## Slc9a9, Sodium/hydrogen exchanger 9 in Mus musculus

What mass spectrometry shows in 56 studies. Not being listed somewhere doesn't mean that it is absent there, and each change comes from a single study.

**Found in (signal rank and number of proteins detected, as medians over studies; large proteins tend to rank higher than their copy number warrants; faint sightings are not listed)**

liver endothelial cells; rank 610 of 4100 (1 study)
liver sinusoidal endothelial cells; rank 1500 of 6500 (1 study)
liver-recruited macrophages; rank 1500 of 4600 (1 study)
splenic red pulp macrophages; rank 1900 of 6400 (1 study)
microglia; rank 2300 of 6100 (8 studies, middle half 2000 to 2600)
tendon; rank 1900 of 3600 (1 study)
dorsal root ganglion; rank 3100 of 8800 (2 studies, 3000 to 3200)
T-cell blasts; rank 2200 of 4100 (1 study)
peritoneal macrophages; rank 2900 of 6800 (1 study)
visceral adipose tissue; rank 3300 of 8700 (1 study)
preosteoclasts; rank 2700 of 5600 (1 study)
subcutaneous adipose tissue; rank 3500 of 8700 (1 study)
subcutaneous white adipose tissue; rank 3200 of 6900 (2 studies, 2900 to 3500)
cultured microglia; rank 3300 of 7000 (1 study)
Hoxb8-derived macrophages; rank 2600 of 4300 (1 study)
T cells; rank 2900 of 5100 (2 studies, 1700 to 4100)
CD8+ T cells; rank 3600 of 7700 (3 studies, 3200 to 4500)
C2C12 cells; rank 3600 of 7200 (1 study)
bone marrow-derived macrophages; rank 3300 of 6200 (6 studies, 1200 to 4100)
muscle stem cells; rank 3700 of 6900 (1 study)
J774A.1 cells; rank 3600 of 5900 (1 study)
sciatic nerve; rank 3800 of 6700 (2 studies, 3200 to 4500)
hematopoietic progenitor cells; rank 3800 of 6600 (1 study)
spinal cord macrophages; rank 4500 of 8400 (1 study)
brown adipose tissue; rank 4400 of 7900 (1 study)
CD4+ T cells; rank 4300 of 7100 (3 studies, 3500 to 4400)
spleen; rank 4800 of 8300 (1 study)
liver; rank 5000 of 8700 (2 studies, 4900 to 5100)
hippocampus; rank 4500 of 6800 (1 study)
MutuDC cells; rank 4400 of 6400 (1 study)
cortex; rank 4600 of 6700 (1 study)
gonadal white adipocytes; rank 4900 of 7600 (1 study)
thoracic aorta; rank 5300 of 7900 (1 study)
fibroblasts; rank 5600 of 7900 (1 study)

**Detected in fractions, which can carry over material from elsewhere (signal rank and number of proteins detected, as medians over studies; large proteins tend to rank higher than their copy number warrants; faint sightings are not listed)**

bone marrow-derived macrophages, phagosomes; rank 380 of 2100 (1 study)
heart, membranes; rank 440 of 2700 (1 study)
T-cell blasts, T-cell immunological synaptosomes; rank 940 of 3300 (1 study)

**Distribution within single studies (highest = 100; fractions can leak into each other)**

microglia 100, cultured microglia 59, BV-2 cells 2
dorsal root ganglion 100, sciatic nerve 57, paw skin 30, dorsal spinal cord 6

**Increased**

Pkp2 conditional knockout vs control, in right ventricle of mice: 1.3x (n=5)
4 weeks vs 1 week of age, in spleen of C57BL/6J mice: quantified only in 4 weeks (n=10)

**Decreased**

methyl beta-cyclodextrin (24 h) vs vehicle, in membrane fraction of bone marrow cells from INR leukemic mice cultured ex vivo: 1.7x (n=3)
LPS (48 h) vs untreated, wild type, in bone marrow-derived macrophages from mice: 8.4x (n=3)
CD3/CD28 stimulation for 48 h vs not stimulated, Foxk1 knockout, in CD8+ T cells from wild-type mice: 4.1x (n=4)
Neisseria OMVs (50 µg/mL, 24 h) vs PBS, in mouse macrophages in culture: 3.2x (n=3)

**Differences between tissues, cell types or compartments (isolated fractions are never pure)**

dorsal spinal cord vs dorsal root ganglia, in Mus musculus: 17x lower (n=6)
pDC vs cDC2, in Mus musculus: 2.1x higher (n=4)
TIS vs parental cell lysate, in Mus musculus T-cell blasts: 6.4x higher (n=3)
exosomes vs parental cell lysate, in Mus musculus T-cell blasts: 6x higher (n=3)
TIS vs parental cell lysate, in Mus musculus T-cell blasts: 6.3x higher (n=3)
exosomes vs parental cell lysate, in Mus musculus T-cell blasts: 1.8x higher (n=3)